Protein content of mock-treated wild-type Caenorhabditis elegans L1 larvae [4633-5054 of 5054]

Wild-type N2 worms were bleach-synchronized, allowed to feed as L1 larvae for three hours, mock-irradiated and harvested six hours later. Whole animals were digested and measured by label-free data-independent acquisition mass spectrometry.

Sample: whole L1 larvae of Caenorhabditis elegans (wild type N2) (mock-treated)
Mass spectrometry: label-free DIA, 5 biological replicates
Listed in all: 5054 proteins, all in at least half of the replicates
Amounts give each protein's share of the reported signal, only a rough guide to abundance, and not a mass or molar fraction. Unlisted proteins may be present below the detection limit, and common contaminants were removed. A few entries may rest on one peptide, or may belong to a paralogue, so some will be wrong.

Mitochondrial cytochrome c oxidase subunit VIc/VIIs domain-containing protein (CELE_Y111B2A.2): 3.4 ppm; COLlagen structural (dpy-14): 3.4 ppm; Endo-b-N-acetylGlucosaminidase (eng-1): 3.4 ppm; ANK_REP_REGION domain-containing protein (CELE_F34D10.6): 3.4 ppm; Major sperm protein (CELE_Y105C5B.19): 3.4 ppm; Ionotropic GABA receptor subunit UNC-49A (unc-49): 3.3 ppm; F-box A protein (fbxa-167): 3.3 ppm; RING-type domain-containing protein (CELE_ZK1240.2): 3.3 ppm; SGF29 C-terminal domain-containing protein (CELE_T22B7.4): 3.3 ppm; Ovule protein (CELE_F55A4.7): 3.3 ppm; Adenylyl CYclase (acy-3): 3.3 ppm; E3 ubiquitin-protein ligase ZNRF1 (CELE_Y71F9AL.10): 3.3 ppm; Alpha-mannosidase (aman-3): 3.3 ppm; Kinesin-like protein (klp-18): 3.2 ppm; NePHronoPhthisis (Human kidney disease) homolog (nphp-4): 3.2 ppm; SCP domain-containing protein (C04C11.1): 3.2 ppm; BMP Receptor Associated protein family (bra-1): 3.2 ppm; Peroxin/Ferlin domain-containing protein (CELE_T01H3.2): 3.2 ppm; WASH complex subunit strumpellin (CELE_T05E7.3): 3.2 ppm; CYtoKinesis defect (cyk-1): 3.2 ppm; Neuropeptide-Like Protein (nlp-13): 3.2 ppm; MeDiaTor (mdt-27): 3.2 ppm.
Partial AB-hydrolase lipase domain-containing protein (lipl-6): 3.2 ppm; Cystic Fibrosis Transmembrane conductance regulator homolog (cft-1): 3.2 ppm; CUB domain-containing protein (CELE_F54B11.9): 3.2 ppm; CRiM (Cysteine Rich motor neuron protein) homolog (crm-1): 3.1 ppm; PaTched Related family (ptr-4): 3.1 ppm; TransThyretin-Related family domain (ttr-22): 3.1 ppm; 28S ribosomal protein S36, mitochondrial (CELE_F48D6.4): 3.1 ppm; Suppressor of hairless protein homolog (lag-1): 3.1 ppm; Fungal lipase-type domain-containing protein (CELE_K11E4.1): 3.1 ppm; Phorbol-ester/DAG-type domain-containing protein (CELE_F59A6.5): 3.1 ppm; CaLPain family (clp-2): 3.1 ppm; Ras-related protein Rab-44 (4R79.2): 3.1 ppm; Homolog of Odr-2 (Two) (hot-3): 3.1 ppm; CDT (S. pombe CDC10 Dependent Transcript) homolog (cdt-1): 3.1 ppm; O-ACyltransferase homolog (oac-32): 3 ppm; EOR-2 (eor-2): 3 ppm; Permeability-Determining Transcription Factor (CELE_T26A8.1): 3 ppm; Protein SWAP (swp-1): 3 ppm; Uncharacterized protein (CELE_ZK154.4): 3 ppm; ECT2 (Mammalian Rho GEF) homolog (ect-2): 3 ppm; SNAPc (Small Nuclear RNA Activating Complex) homolog (snpc-3.4): 2.9 ppm; TIL domain-containing protein (CELE_T06E6.10): 2.9 ppm.
PAW domain-containing protein (CELE_F35F10.1): 2.9 ppm; Uncharacterized protein (CELE_T27F6.7): 2.9 ppm; SAC domain-containing protein (C34B7.2): 2.9 ppm; TIL domain-containing protein (C25E10.8): 2.9 ppm; SNF2 N-terminal domain-containing protein (CELE_Y43F8B.14): 2.9 ppm; Poly(ADP-ribose) glycohydrolase 1 (parg-1): 2.9 ppm; Methyltransferase FkbM domain-containing protein (CELE_R09H10.2): 2.9 ppm; Ligand-Gated ion Channel (lgc-45): 2.9 ppm; Globin-like protein 9 (glb-9): 2.9 ppm; CUB_2 domain-containing protein (C34H4.2): 2.9 ppm; EGF-like domain-containing protein (CELE_Y51H4A.24): 2.8 ppm; SCP-Like extracellular protein (scl-24): 2.8 ppm; Secreted protein (C06C3.4): 2.8 ppm; Glutathione S-Transferase (gst-37): 2.8 ppm; Rubicon Homology domain-containing protein (CELE_Y56A3A.16): 2.8 ppm; Deubiquitylating with USP/UBP and OTU domains (duo-3): 2.8 ppm; Na/Ca eXchangers (ncx-4): 2.8 ppm; UPF0506 domain-containing protein (C44B11.4): 2.8 ppm; TRP-channel-Like (trpl-2): 2.8 ppm; Lipase_GDSL domain-containing protein (CELE_R07B7.8): 2.8 ppm; Aftiphilin clathrin-binding box domain-containing protein (CELE_Y45G5AM.9): 2.7 ppm; Cadherin domain-containing protein (C49A9.4): 2.7 ppm.
Neuropeptide-Like Protein (nlp-54): 2.7 ppm; UDP-GlucuronosylTransferase (ugt-8): 2.7 ppm; F-box associated domain-containing protein (CELE_T05H4.15): 2.7 ppm; EFF-1B (eff-1): 2.7 ppm; C-type LECtin (clec-61): 2.7 ppm; ERCC (DNA excision repair protein) homolog (ercc-1): 2.7 ppm; Bestrophin homolog 22 (best-22): 2.7 ppm; Casc1_N domain-containing protein (CELE_M01G5.1): 2.6 ppm; Alpha-amylase (C50B6.7): 2.6 ppm; KCNN (Potassium K ChaNNel, calcium activated)-Like (kcnl-1): 2.6 ppm; T20D4.11-like domain-containing protein (CELE_F40G12.6): 2.6 ppm; Phosphatidylcholine:ceramide cholinephosphotransferase 1 (sms-1): 2.6 ppm; BLOC (Biogenesis of Lysosome-related Organelles Complex) and n (blos-7): 2.6 ppm; BMP-like protein unc-129 (unc-129): 2.6 ppm; Pry-1 Interacting and CABIN1 Domain containing (CELE_F56E10.1): 2.6 ppm; ELRR (Extracellular Leucine-Rich Repeat) ONly (lron-15): 2.6 ppm; CPG4 domain-containing protein (CELE_E01G4.6): 2.6 ppm; RCC1 domain-containing protein 1 (CELE_K11D2.1): 2.6 ppm; Fungal lipase-type domain-containing protein (CELE_ZK262.2): 2.6 ppm; GEN1 Holliday junction resolvase homolog (gen-1): 2.6 ppm; CKI family (Cyclin-dependent Kinase Inhibitor) (cki-2): 2.6 ppm; Cytochrome Oxidase Assembly subunits (CELE_Y38C1AA.14): 2.6 ppm.
Carboxylic ester hydrolase (CELE_F15A8.6): 2.5 ppm; DDE_Tnp_ISL3 domain-containing protein (CELE_EGAP2.1): 2.5 ppm; Kinesin associated protein kap-1 (kap-1): 2.5 ppm; MARVEL domain-containing protein (CELE_ZK1290.13): 2.5 ppm; RBR-type E3 ubiquitin transferase (tag-349): 2.5 ppm; NeuroFibroMatosis homolog (nfm-1): 2.5 ppm; Neuropeptide-Like Protein (nlp-41): 2.4 ppm; Neuropeptide-Like Protein (C35B1.7): 2.4 ppm; NET domain-containing protein (CELE_K09E9.4): 2.4 ppm; Fatty Acid CoA Synthetase family (acs-3): 2.4 ppm; DapB_N domain-containing protein (CELE_W07A12.8): 2.4 ppm; MARVEL domain-containing protein (C42D8.1): 2.4 ppm; Activin types I and II receptor domain-containing protein (CELE_D1053.4): 2.3 ppm; SaPosin-like Protein family (spp-4): 2.3 ppm; CUB_2 domain-containing protein (C49C3.9): 2.3 ppm; non-specific serine/threonine protein kinase (CELE_E02H4.6): 2.3 ppm; F-box A protein (fbxa-99): 2.3 ppm; LIR-2A protein (lir-2): 2.3 ppm; Vacuolar protein sorting-associated protein 8 central domain-containing protein (C42C1.4): 2.3 ppm; Golgi-resident PAp (PAP) 3-Phosphatase homolog (gpap-1): 2.3 ppm; Cement protein (CELE_K01D12.8): 2.3 ppm; Coiled-coil domain-containing protein 86 (CELE_F53B2.8): 2.3 ppm.
Cytochrome P450 (CELE_R10F2.5): 2.3 ppm; Major sperm protein (CELE_M199.2): 2.3 ppm; Apple domain-containing protein (C16D9.1): 2.3 ppm; Anaphase Promoting Complex see also mat (apc-17): 2.3 ppm; Receptor tyrosine-protein kinase let-23 (let-23): 2.3 ppm; MATH (Meprin-associated Traf homology) domain containing (math-42): 2.3 ppm; RUN domain-containing protein (cup-14): 2.2 ppm; C-type LECtin (clec-3): 2.2 ppm; GHMP kinase N-terminal domain-containing protein (C26D10.4): 2.2 ppm; Uncharacterized WD repeat-containing protein F47D12.9 (F47D12.9): 2.2 ppm; Carboxylic ester hydrolase (CELE_F56C11.6): 2.2 ppm; Muscle EXcess (mex-3): 2.2 ppm; TIL domain-containing protein (B0238.12): 2.2 ppm; AMP-Activated protein Kinase Gamma subunit (aakg-4): 2.2 ppm; Uncharacterized protein (CELE_Y7A5A.2): 2.2 ppm; Activin_recp domain-containing protein (CELE_F35C12.3): 2.1 ppm; CRAL-TRIO domain-containing protein (CELE_H41C03.1): 2.1 ppm; C2H2-type domain-containing protein (CELE_F52B5.7): 2.1 ppm; Nuclear hormone receptor family member nhr-80 (nhr-80): 2.1 ppm; GLoBin related (glb-28): 2.1 ppm; Multidrug resistance-associated protein lethal(2)03659 (mrp-6): 2.1 ppm; C-type LECtin (clec-62): 2.1 ppm.
ShKT domain-containing protein (CELE_F41G3.10): 2.1 ppm; Otopetrin-2 (CELE_F55G1.15): 2.1 ppm; Protein containing ALS2cr12 (ALS2CR12) domain (pals-22): 2 ppm; NADAR domain-containing protein (CELE_T24A6.7): 2 ppm; Vacuolar protein sorting-associated protein 54 (vps-54): 2 ppm; Regulator of Cold-induced Diapause (CELE_T24E12.5): 2 ppm; Transmembrane receptor (mig-1): 2 ppm; Probable pre-mRNA-splicing factor ATP-dependent RNA helicase mog-4 (mog-4): 2 ppm; Major facilitator superfamily (MFS) profile domain-containing protein (C01B4.8): 2 ppm; FiZzy Related family (fzr-1): 2 ppm; GPI alpha-1,4-mannosyltransferase I, catalytic subunit (B0491.1): 2 ppm; Ligand-Gated ion Channel (lgc-30): 2 ppm; Sugar transporter SWEET (swt-7): 2 ppm; Peptidase A1 domain-containing protein (CELE_F13B6.1): 1.9 ppm; S-protein homolog (CELE_K07D4.5): 1.9 ppm; FAM69 protein-kinase domain-containing protein (C53D5.1): 1.9 ppm; Fungal lipase-type domain-containing protein (CELE_Y110A7A.7): 1.9 ppm; XPC (Xeroderma Pigmentosum group C) DNA repair gene homolog (xpc-1): 1.9 ppm; Molybdenum cofactor biosynthesis protein moc-5 (moc-5): 1.9 ppm; Sorting NeXin (snx-27): 1.9 ppm; Nuclear hormone receptor family member nhr-41 (nhr-41): 1.9 ppm; GLoBin related (glb-3): 1.9 ppm.
SPSB (SPry and Socs Box) family (spsb-1): 1.9 ppm; GRound-Like (Grd related) (grl-15): 1.9 ppm; Phospholipid-transporting ATPase (tat-2): 1.9 ppm; Uncharacterized protein (CELE_K08C7.4): 1.9 ppm; RAB family (rab-30): 1.9 ppm; Lipase maturation factor (CELE_K11G12.6): 1.8 ppm; Glutathione S-Transferase (gst-33): 1.8 ppm; SAC3/GANP/THP3 conserved domain-containing protein (tag-115): 1.8 ppm; Shootin-1 (C33D9.8): 1.8 ppm; Sushi domain-containing protein (CELE_F36H2.3): 1.8 ppm; FYVE, RhoGEF and PH domain-containing protein 6 (CELE_F52D10.6): 1.8 ppm; GTP-binding protein Rheb (CELE_ZK669.5): 1.8 ppm; ABF-5 (abf-5): 1.8 ppm; Protein lev-9 (lev-9): 1.8 ppm; FIP (Fungus-Induced Protein) Related (fipr-2): 1.8 ppm; DH domain-containing protein (rhgf-2): 1.8 ppm; PDGF/VEGF growth factor related (pvf-1): 1.8 ppm; receptor protein-tyrosine kinase (C24G6.2): 1.8 ppm; RING-type domain-containing protein (CELE_T24D1.2): 1.8 ppm; Rho-GAP domain-containing protein (2RSSE.1): 1.7 ppm; Echinoderm microtubule-associated protein-like elp-1 (elp-1): 1.7 ppm; Uncharacterized protein (CELE_Y40B1A.2): 1.7 ppm.
RAB family (CELE_K02E10.1): 1.7 ppm; Protein qui-1 (qui-1): 1.7 ppm; RING finger protein 145 homolog (rnf-145): 1.7 ppm; Intrinsically Disordered Protein, class C (CELE_F41E6.11): 1.7 ppm; MoRTal germline (mrt-1): 1.7 ppm; IBR domain-containing protein (CELE_Y58A7A.3): 1.6 ppm; RAD51 short isoform (rad-51): 1.6 ppm; Uncharacterized protein T16H12.3 (T16H12.3): 1.6 ppm; Homolog of Odr-2 (Two) (hot-2): 1.6 ppm; UDP-GlucuronosylTransferase (ugt-1): 1.6 ppm; Stomatin-4 (sto-4): 1.6 ppm; C2H2-type domain-containing protein (CELE_T22C8.3): 1.6 ppm; Putative diacylglycerol kinase K06A1.6 (dgk-5): 1.6 ppm; MADF domain transcription factor (madf-1): 1.6 ppm; HEXosaminidase (hex-4): 1.5 ppm; Nicotinic Receptor Associated (nra-3): 1.5 ppm; Protein containing ALS2cr12 (ALS2CR12) signature (CELE_F53F1.6): 1.5 ppm; Sm domain-containing protein (CELE_K07A1.15): 1.5 ppm; Sugar phosphate transporter domain-containing protein (CELE_Y73B6BL.31): 1.5 ppm; Uncharacterized ATP-dependent helicase C05C10.2 (C05C10.2): 1.5 ppm; Major facilitator superfamily (MFS) profile domain-containing protein (CELE_T25D3.4): 1.5 ppm; Secreted protein (CELE_Y48G10A.6): 1.5 ppm.
Uncharacterized protein ZK1307.3 (ZK1307.3/ZK1307.4): 1.5 ppm; Protein FRA10AC1 homolog (C08H9.16): 1.5 ppm; High Incidence of Males (Increased X chromosome loss) (him-18): 1.4 ppm; Ion_trans_2 domain-containing protein (C17H12.10): 1.4 ppm; GPI transamidase component GAB1 (CELE_T22C1.3): 1.4 ppm; AnNEXin family (nex-4): 1.4 ppm; Glycosyltransferase family 92 protein (C08B6.3): 1.4 ppm; AF4/FMR2 C-terminal homology domain-containing protein (CELE_Y55B1BR.2): 1.4 ppm; Uncharacterized protein (CELE_ZK1248.13): 1.4 ppm; NYN domain ribonuclease homolog (nyn-1): 1.4 ppm; Probable cation-transporting ATPase catp-6 (catp-6): 1.4 ppm; Uncharacterized protein (C50H2.13): 1.3 ppm; Tumor protein p53-inducible protein 11 (CELE_Y9C12A.1): 1.3 ppm; BTB domain-containing protein (CELE_F15B10.3): 1.3 ppm; Catalase (ctl-3): 1.3 ppm; BTB domain-containing protein (CELE_ZC239.15): 1.3 ppm; ShKT domain-containing protein (tag-293): 1.3 ppm; Peptidase_M13 domain-containing protein (CELE_F42G10.1): 1.3 ppm; Zinc finger putative Transcription Factor family (ztf-29): 1.3 ppm; Uncharacterized protein (CELE_Y18H1A.2): 1.3 ppm; DNaJ domain (Prokaryotic heat shock protein) (dnj-28): 1.3 ppm; Cytochrome b5 heme-binding domain-containing protein (CELE_F58B4.2): 1.2 ppm.
Venom protein (CELE_T05C12.15): 1.2 ppm; Uncharacterized protein (CELE_F23H11.7): 1.2 ppm; BRag/Iqsec/Schizo related Arf GEF family member (bris-1): 1.2 ppm; Molting protein MLT-4 (mlt-4): 1.2 ppm; Nuclear Hormone Receptor family (nhr-235): 1.2 ppm; Annexin A7 (C16B8.3): 1.2 ppm; Cation efflux protein cytoplasmic domain-containing protein (CELE_K07G5.5): 1.2 ppm; TuBulin folding Cofactor E homolog (tbce-1): 1.2 ppm; Protein containing ALS2cr12 (ALS2CR12) domain (pals-25): 1.2 ppm; GATOR complex protein NPRL3 (nprl-3): 1.2 ppm; Peptidase_M10 domain-containing protein (CELE_F52H2.5): 1.2 ppm; Neuropeptide-Like Protein (nlp-56): 1.2 ppm; MATH (Meprin-associated Traf homology) domain containing (math-22): 1.1 ppm; NeuroPeptide Receptor family (npr-23): 1.1 ppm; Serine/threonine-protein kinase ATR (atl-1): 1.1 ppm; Lipid-binding serum glycoprotein C-terminal domain-containing protein (CELE_F54H5.14): 1.1 ppm; KELch-repeat containing protein (kel-3): 1.1 ppm; MADF domain transcription factor (madf-4): 1.1 ppm; 3CxxC-type domain-containing protein (CELE_Y43E12A.2): 1.1 ppm; TIL domain-containing protein (CELE_F53C11.9): 1.1 ppm; RNA interference promoting factor RDE-1 (rde-1): 1.1 ppm; Remorin_C domain-containing protein (hpo-32): 1.1 ppm.
GLoBin related (glb-34): 1 ppm; Poly(A) RNA polymerase gld-2 (gld-2): 1 ppm; Protein quiver (CELE_K01A12.4): 1 ppm; Methyltransferase domain-containing protein (CELE_R08F11.4): 1 ppm; Tubulin-specific chaperone cofactor E-like protein (coel-1): 1 ppm; NUclear localized Metal Responsive (numr-2): 1 ppm; PHAryngeal gland Toxin-related (phat-1): 1 ppm; Anion transporter SULP-4 (sulp-4): 1 ppm; ETS class transcription factor (ets-6): 1 ppm; TIL domain-containing protein (C25E10.10): 1 ppm; ACyLtransferase-like (acl-4): 1 ppm; Gamma-glutamyltransferase (CELE_Y97E10AR.2): 1 ppm; PH domain-containing protein (C26B9.1): 0.97 ppm; Exonuclease domain-containing protein (CELE_R02D3.8): 0.97 ppm; RUN Domain containing protein (rund-1): 0.97 ppm; UDP-glucuronosyltransferase (ugt-4): 0.96 ppm; Col_cuticle_N domain-containing protein (CELE_T22D1.17): 0.96 ppm; Vitelline membrane outer layer protein 1 (CELE_Y40B10B.1): 0.96 ppm; Alpha_adaptinC2 domain-containing protein (C33F10.4): 0.96 ppm; VWFA domain-containing protein (CELE_H43E16.1): 0.94 ppm; RNase NYN domain-containing protein (rde-8): 0.93 ppm; KNL (Kinetochore null) Binding Protein (kbp-4): 0.93 ppm.
DUF19 domain-containing protein (C17B7.12): 0.92 ppm; Mediator of RNA polymerase II transcription subunit 7 (CELE_M01H9.4): 0.92 ppm; UPF0496 protein (CELE_R09A1.3): 0.92 ppm; F-box A protein (fbxa-105): 0.92 ppm; C-type LECtin (clec-187): 0.92 ppm; Zinc finger transcription factor pqm-1 (pqm-1): 0.92 ppm; Serpentine Receptor, class W (srw-86): 0.92 ppm; BTB (Broad/complex/Tramtrack/Bric a brac) domain protein (btb-7): 0.92 ppm; GPI ethanolamine phosphate transferase 3 (C27A12.9): 0.92 ppm; CUB domain-containing protein (CELE_W02G9.4): 0.92 ppm; Ovule protein (CELE_T01C1.4): 0.92 ppm; FMRF-Like Peptide (CELE_Y42A5A.3): 0.92 ppm; TRYpsin-like protease (try-3): 0.92 ppm; Helix Loop Helix (hlh-33): 0.92 ppm; F-box associated domain-containing protein (CELE_F53A2.9): 0.92 ppm; CTD small phosphatase-like protein 3 (scpl-3): 0.92 ppm; Neuropeptide-Like Protein (CELE_Y37E11B.7): 0.92 ppm; F-box A protein (fbxa-37): 0.92 ppm; Excretory canal abnormal exc-13 (exc-13): 0.92 ppm; CUB domain-containing protein (CELE_K08D8.4): 0.92 ppm; FMRF-Like Peptide (flp-15): 0.92 ppm; RING finger and SPRY domain-containing protein 1 (CELE_F16A11.1): 0.92 ppm.
Uncharacterized protein (CELE_F35C11.6): 0.92 ppm; Uncharacterized protein (C50E3.12): 0.92 ppm; GLoBin related (glb-7): 0.92 ppm; Pecanex-like protein (B0511.12): 0.92 ppm; Transcription factor elt-6 (elt-6): 0.92 ppm; UBR-type domain-containing protein (BE0003N10.3): 0.92 ppm; GLoBin related (glb-20): 0.91 ppm; O-ACyltransferase homolog (oac-14): 0.91 ppm; GTP cyclohydrolase I Feedback Regulatory Protein homolog (gfrp-1): 0.91 ppm; Carboxylesterase type B domain-containing protein (C01B10.4): 0.91 ppm; Beta GALactosidase homolog (bgal-2): 0.9 ppm; DUF38 domain-containing protein (CELE_Y60A3A.8): 0.9 ppm; Zinc finger putative Transcription Factor family (ztf-8): 0.9 ppm; C-type LECtin (clec-15): 0.9 ppm; BESS domain-containing protein (C30H6.12): 0.89 ppm; Uncharacterized protein (CELE_F13C5.1): 0.89 ppm; KQT-1 potassium channel (kqt-1): 0.89 ppm; Protein containing ALS2cr12 (ALS2CR12) domain (pals-14): 0.89 ppm; Tr-type G domain-containing protein (CELE_T04H1.2): 0.89 ppm; SXP/RAL-2 family protein Ani s 5-like cation-binding domain-containing protein (CELE_Y67A10A.10): 0.89 ppm; DUF4130 domain-containing protein (CELE_K09D9.1): 0.89 ppm; Uncharacterized protein (CELE_T05A7.1): 0.89 ppm.
CUB_2 domain-containing protein (C18H7.11): 0.89 ppm; Late embryogenesis abundant protein D-29-like (CELE_F59A7.2): 0.89 ppm; FIP (Fungus-Induced Protein) Related (C37A5.5): 0.89 ppm; SXP/RAL-2 family protein Ani s 5-like cation-binding domain-containing protein (CELE_F13E9.14): 0.89 ppm; DUF148 domain-containing protein (CELE_F14D7.10): 0.89 ppm; INSulin related (C27B7.9): 0.89 ppm; Amidinotransferase (CELE_T22B7.3): 0.89 ppm; ShKT domain-containing protein (CELE_F49F1.7): 0.89 ppm; NADH dehydrogenase [ubiquinone] 1 alpha subcomplex subunit 1 (B0205.13): 0.89 ppm; O-ACyltransferase homolog (oac-20): 0.89 ppm; Protein zer-1 homolog (gadr-6): 0.89 ppm; WW domain-containing protein (CELE_F08G2.5): 0.89 ppm; FIP (Fungus-Induced Protein) Related (fipr-22): 0.89 ppm; F-box A protein (fbxa-44): 0.89 ppm; Protein irg-2 (irg-2): 0.89 ppm; F-box A protein (fbxa-79): 0.89 ppm; DUF148 domain-containing protein (C55A1.6): 0.89 ppm; CUB-like domain-containing protein (CELE_K10D11.2): 0.89 ppm; Uncharacterized protein (CELE_F09C6.3): 0.89 ppm; Tubulin beta chain (tbb-6): 0.89 ppm; CCHC-type domain-containing protein (CELE_F40F12.9): 0.89 ppm; Cub (CUB) Like Domain containing protein (cld-9): 0.89 ppm.
SXP/RAL-2 family protein Ani s 5-like cation-binding domain-containing protein (CELE_ZK970.7): 0.89 ppm; Ubiquitinyl hydrolase 1 (CELE_F13A7.11): 0.89 ppm; Infection Response protein (irg-5): 0.89 ppm; Uncharacterized protein (CELE_F30A10.2): 0.89 ppm; TransThyretin-Related family domain (ttr-29): 0.89 ppm; F-box domain-containing protein (C10C5.2): 0.89 ppm; BZIP domain-containing protein (CELE_Y17G7B.20): 0.89 ppm; Neuropeptide-Like Protein (C44C1.6): 0.89 ppm; DUF19 domain-containing protein (CELE_F53A2.1): 0.89 ppm; Uncharacterized protein (CELE_Y58A7A.5): 0.89 ppm; F-box A protein (fbxa-60): 0.89 ppm; DNA repair and recombination protein RAD54-like (rad-54): 0.89 ppm; Phospholipase A(2) (CELE_Y69A2AL.2): 0.89 ppm; Thioredoxin domain-containing protein (CELE_T20D4.7): 0.89 ppm; Nuclear receptor domain-containing protein (CELE_K09F6.13): 0.89 ppm; Uncharacterized protein (CELE_F47B8.2): 0.89 ppm; Uncharacterized protein (CELE_Y58A7A.4): 0.89 ppm; Transposase (CELE_F19B10.13): 0.89 ppm; BED-type domain-containing protein (CELE_F41B5.1): 0.89 ppm; Apple domain-containing protein (CELE_H01G02.1): 0.89 ppm; CX domain-containing protein (CELE_Y60C6A.1): 0.89 ppm; Phage protein (C25F9.16): 0.89 ppm.
Beta'-coat protein (CELE_Y41C4A.32): 0.89 ppm; Protein-tyrosine-phosphatase (CELE_Y80D3A.8): 0.89 ppm; LIn-8 Domain containing (CELE_K08A2.1): 0.89 ppm; DUF19 domain-containing protein (CELE_T02B11.4): 0.89 ppm; Secreted protein (CELE_T26C5.4): 0.89 ppm; Glycosyltransferase family 92 protein (C49G7.10): 0.89 ppm; Neuropeptide-Like Protein (C33A12.19): 0.89 ppm; TransThyretin-Related family domain (CELE_K04F1.9): 0.89 ppm; Uncharacterized protein (CELE_F34H10.3): 0.89 ppm; C-type LECtin (clec-7): 0.89 ppm; RING-type domain-containing protein (CELE_T05A12.4): 0.89 ppm; Enhanced Olfactory Learning (eol-1): 0.89 ppm; Cadmium-inducible lysosomal protein CDR-5 (hrg-2): 0.88 ppm; JmjC domain-containing protein (CELE_R04E5.8): 0.88 ppm; T20D4.11-like domain-containing protein (CELE_D1086.2): 0.88 ppm; Transmembrane channel-like protein 2 (tmc-2): 0.88 ppm; Amino acid transporter transmembrane domain-containing protein (CELE_R02F2.8): 0.88 ppm; Maelstrom domain-containing protein (CELE_K10D6.4): 0.88 ppm; ASpartyl Protease (asp-12): 0.86 ppm; MFS domain-containing protein (C01B4.7): 0.86 ppm; F-box A protein (fbxa-76): 0.86 ppm; Nuclear Hormone Receptor family (nhr-246): 0.86 ppm.
F-box A protein (fbxa-29): 0.85 ppm; Ubiquitin carboxyl-terminal hydrolase (usp-33): 0.85 ppm; Dynein regulatory complex protein 10 (CELE_F02H6.3): 0.84 ppm; SPK domain-containing protein (CELE_F28H6.4): 0.84 ppm; Secreted protein (CELE_K07D4.9): 0.83 ppm; C2H2-type domain-containing protein (CELE_Y22D7AL.16): 0.83 ppm; Double-strand telomeric DNA-binding proteins 1 (CELE_R06A4.2): 0.83 ppm; Dynein regulatory complex subunit 4 (CELE_Y18D10A.11): 0.82 ppm; Neuropeptide-Like Protein (nlp-53): 0.82 ppm; FANCI (Fanconi anemia complex component I) homolog (fnci-1): 0.81 ppm; Transmembrane inner ear (CELE_Y39A1C.1): 0.79 ppm; FIP (Fungus-Induced Protein) Related (fipr-1): 0.78 ppm; Ribonuclease H (CELE_Y6D1A.1): 0.78 ppm; RING-type domain-containing protein (C32D5.11): 0.78 ppm; CSB (Cockayne Syndrome B) homolog (csb-1): 0.77 ppm; GLoBin related (glb-2): 0.75 ppm; Thyroglobulin type-1 domain-containing protein (CELE_T04F3.2): 0.75 ppm; Uncharacterized protein (CELE_F52D2.7): 0.74 ppm; F-box A protein (fbxa-67): 0.74 ppm; ANK_REP_REGION domain-containing protein (CELE_T28D6.4): 0.74 ppm; Tenascin (CELE_F46F11.7): 0.74 ppm; Dynein axonemal light chain 1 (CELE_R02F11.4): 0.72 ppm.
FYVE, RhoGEF and PH domain-containing protein tag-77 (tag-77): 0.71 ppm; GCL (Drosophila Germ Cell-Less) homolog (gcl-1): 0.71 ppm; Sorting NeXin (snx-14): 0.71 ppm; Ovule protein (CELE_ZC395.5): 0.68 ppm; F-box C protein (fbxc-54): 0.65 ppm; Major facilitator superfamily (MFS) profile domain-containing protein (CELE_K05F1.6): 0.61 ppm; UPAR/Ly6 domain-containing protein (C15H9.11): 0.6 ppm; TYRosinase (tyr-6): 0.58 ppm; BTB domain-containing protein (CELE_T23B12.6): 0.57 ppm; TBC Kinase homolog (tbck-1): 0.55 ppm; CBP/p300 homolog (cbp-2): 0.54 ppm; ARRestin Domain protein (arrd-26): 0.5 ppm; TRK (Vertebrate neurotrophin receptor tyrosine kinase) homolog (trk-1): 0.5 ppm; HOG only (Hedgehog Hog domain alone) (hog-1): 0.49 ppm; HTH OST-type domain-containing protein (C38D4.4): 0.44 ppm; RING-type domain-containing protein (CELE_ZK1240.1): 0.42 ppm; Uncharacterized protein (C24A1.3): 0.42 ppm; Inducible FAScin Domain containing (CELE_F09C6.1): 0.4 ppm; DUF38 domain-containing protein (CELE_R10E8.1): 0.39 ppm; Sli-1 protein (sli-1): 0.38 ppm; Receptor expression-enhancing protein (CELE_Y110A2AR.1): 0.37 ppm; Potassium voltage-gated channel protein eag (egl-2): 0.32 ppm.
S phase cyclin A-associated protein in the endoplasmic reticulum N-terminal domain-containing protein (CELE_Y6B3B.4): 0.31 ppm; Nuclear Hormone Receptor family (nhr-129): 0.25 ppm; Nuclear hormone receptor family member nhr-209 (nhr-209): 0.21 ppm; C-type LECtin (clec-218): 0.2 ppm.